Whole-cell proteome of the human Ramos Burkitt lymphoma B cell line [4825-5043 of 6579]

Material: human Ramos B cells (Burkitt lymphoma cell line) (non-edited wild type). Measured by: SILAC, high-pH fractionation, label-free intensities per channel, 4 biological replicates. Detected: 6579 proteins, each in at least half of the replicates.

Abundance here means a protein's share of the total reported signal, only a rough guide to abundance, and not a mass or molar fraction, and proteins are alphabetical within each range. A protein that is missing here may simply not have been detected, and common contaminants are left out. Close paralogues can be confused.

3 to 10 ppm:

ABAT
ABCB10
ABCB6
ACTR8
ADIPOR1
ADNP2
AGPAT3
AIDA
AIRIM
ALG9
ANK2
ANK3
ANKMY2
ANLN
AP3S2/ARPIN
ARHGAP18
ASDURF
ATG13
ATP11C
AURKA
BCAS4
BCL2L11
BIRC5
BLTP3A
BMF
BRIP1
C19orf53
C1orf50
CARD8
CCDC127
CCNL2
CD27
CDC45
CDK2AP2
CENPQ
CENPS
CENPU
CEP78
COA1
COMMD5
COQ3
COQ7
CRTC2
CWF19L2
CYB5R4
D2HGDH
DAGLB
DENND1C
DESI1
DGKZ
DIS3L
DMAC2
DMXL1
DUS1L
DUSP22
ETNK1
FADS1
FAM111A
FAM133B/FAM133A
FASTKD3
FGR
FNTB
FUCA2
FYN
GALT
GLRX2
GOLGA5
GOLGA7
GOLM2
GTF2A2
HMGXB4
HOMER1
HSPA2
ICE1
IL1RAP
ILRUN
IRAK1
IREB2
IRF2
IRF8
ITPR2
JAGN1
KANK2
KANSL2
KANSL3
KBTBD8
KIF14
KIF21B
KMT2A
KMT2D
LIN9
LIPA
LMTK2
LPIN1
LRRC14
LRRC8C
LYRM2
MACO1
MAF1
MAPK9
MAPKAP1
MBD1
MED11
MED29
MED30
MED6
MED9
MEN1
METTL17
MFF
MICALL1
MICU2
MIS12
MMS22L
MMTAG2
MOV10
MPC1
MPHOSPH6
MRPL35
MTMR2
MTNAP1
MYO19
MZT1
NANP
NCOA6
NEU3
NEURL4
NFRKB
NHLRC3
NIBAN3
NKAP
NR2C2
OMA1
ORC1
ORMDL2
OSBPL2
PCDH17
PCGF6
PDCD2
PHF8
PIAS4
PIP4K2B
PLCB3
PLCL2
PPP3CA
PRKCE
PRPF18
PTRH1
PUS10
PYGM
QSER1
RAB28
RAB29
RAB5IF
RAD51C
RAD9A
RAF1
RBM15B
RELL1
RGN
RGP1
RGS13
RIMS3
RNF25
RSBN1
SASS6
SDHAF2
SDK2
SEL1L3
SENP8
SEPSECS
SERF2
SIRT3
SIRT6
SKA2
SLC33A1
SMIM12
STS
STUB1
SUN1
SURF2
TANGO6
TAPT1
TARBP1
TBC1D10A
TCF25
TENT2
TFAP4
TGS1
TLR3
TMEM102
TMEM131L
TMTC3
TNFAIP8
TNFRSF10A
TNRC6A
TOP3A
TOR1AIP2
TOR4A
TPCN1
TRAF3IP3
TRAF5
TRAFD1
TREX1
TRUB2
TXNL4B
TYSND1
UBE2B
USP4
VEZF1
WDR37
WDR45
WNK2
WRN
YIF1A
YPEL5
ZNF330
ZNF830
ZNFX1